Title: COI2, Coronatine-insensitive protein homolog 2 in Oryza sativa

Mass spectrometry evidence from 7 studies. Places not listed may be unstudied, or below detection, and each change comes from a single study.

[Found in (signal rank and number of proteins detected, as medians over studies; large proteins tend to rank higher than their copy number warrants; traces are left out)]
anther: rank 510 of 1700 (1 study)
leaf (Oryza sativa with Magnaporthe oryzae): rank 1300 of 2300 (1 study)
seed: rank 2400 of 6000 (1 study)
leaf: rank 2700 of 7500 (5 studies, 900 to 4900)
shoot (Oryza sativa with Rhizoctonia solani): rank 3000 of 4300 (1 study)
shoot: rank 3000 of 4300 (1 study)